# Homo sapiens CNTNAP3B (Contactin-associated protein-like 3B)

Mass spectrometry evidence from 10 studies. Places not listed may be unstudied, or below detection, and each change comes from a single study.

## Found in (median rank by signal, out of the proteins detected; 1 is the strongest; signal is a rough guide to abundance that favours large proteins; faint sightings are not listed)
- A549 cells (Homo sapiens with Simian adenovirus Y25 with Severe acute respiratory syndrome coronavirus 2) — rank 3400 of 6400 (1 study)
- A549-hACE2 cells — rank 4000 of 6700 (1 study)
- A549-hACE2 cells (Homo sapiens with Severe acute respiratory syndrome coronavirus 2) — rank 4200 of 6700 (1 study)
- BT-549 cells — rank 4700 of 7500 (1 study)

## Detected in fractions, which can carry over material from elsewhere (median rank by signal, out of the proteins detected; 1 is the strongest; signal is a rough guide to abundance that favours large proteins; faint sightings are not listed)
- T47D cells, mitochondria — rank 240 of 2100 (1 study)
- MCF-12F cells, mitochondria — rank 260 of 2100 (1 study)
- MDA-MB-231 cells, mitochondria — rank 350 of 2100 (1 study)

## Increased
- cultured human cells; FBL knockdown vs scrambled control, 48 h: 1.4-fold (n=3)

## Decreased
- human A549 cells; influenza A virus infection (18 h) vs mock: quantified only in mock (n=3)
- day-12 induced neurons derived from human H9 embryonic stem cells; FAM134A/B/C, TEX264 and CCPG1 quintuple knockout vs wild type: 1.3-fold (n=3)
- serum-free culture medium of human MDA-MB-231 breast cancer cells; palbociclib (7 days) vs DMSO: 1.5-fold (n=3)
- human naive pluripotent stem cells differentiated in 2D culture toward trophectoderm; 2% DMSO vs N2B27 medium without DMSO: 1.7-fold

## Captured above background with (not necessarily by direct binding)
- anti-HA pull-downs from human A549 cells constitutively expressing HA-tagged proteins; HA-calnexin pull-down vs HA tag alone, mock-infected: 9-fold (n=4)